**Ccdc92, Coiled-coil domain containing 92, Rattus norvegicus**

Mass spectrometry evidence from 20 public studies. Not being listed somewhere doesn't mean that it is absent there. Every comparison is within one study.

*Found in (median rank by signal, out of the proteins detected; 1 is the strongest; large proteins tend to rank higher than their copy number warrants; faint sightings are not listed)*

cultured neuronal cells  #1200 of 6300 (1 study)
cerebellum molecular layer  #1400 of 5100 (1 study)
cerebellar white matter  #1400 of 4900 (1 study)
PC12 cells  #1800 of 3700 (2 studies, 1300 to 2300)
NR8383 cells  #2500 of 6000 (1 study)
frontal cortex  #2600 of 4800 (1 study)
trigeminal ganglion  #2700 of 4800 (1 study)
spinal cord  #3400 of 6700 (2 studies, 2800 to 3900)
spermatocytes  #2700 of 4300 (1 study)
brain  #3200 of 6100 (2 studies, 2400 to 4100)
hippocampus  #3500 of 6800 (4 studies, 2100 to 4500)
spermatids  #2900 of 4200 (1 study)
medial amygdala  #3000 of 4500 (1 study)
neurointermediate lobe of pituitary  #4100 of 7300 (2 studies, 3500 to 4800)
INS-1E cells  #5100 of 10000 (1 study)

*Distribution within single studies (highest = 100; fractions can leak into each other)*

fractions of INS-1E cells: cytoplasm 100, whole 38, membranes 21, nucleus 15

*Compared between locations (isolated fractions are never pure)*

cytoplasm vs total lysate [Rattus norvegicus INS-1E cells]: 1.9× higher (n=3)
membrane fraction vs total lysate [Rattus norvegicus INS-1E cells]: 2.2× lower (n=3)
nucleus vs total lysate [Rattus norvegicus INS-1E cells]: 2.7× lower (n=3)